Mago nashi (APZ42_023090), Daphnia magna [A0A0P5XSN0]

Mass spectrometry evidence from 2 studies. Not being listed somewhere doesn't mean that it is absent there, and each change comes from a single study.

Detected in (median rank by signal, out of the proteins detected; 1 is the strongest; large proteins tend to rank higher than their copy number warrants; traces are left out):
gut | #1300 of 5000 (1 study)
whole body | #1400 of 4400 (1 study)
whole organism | #1000 of 2300 (1 study)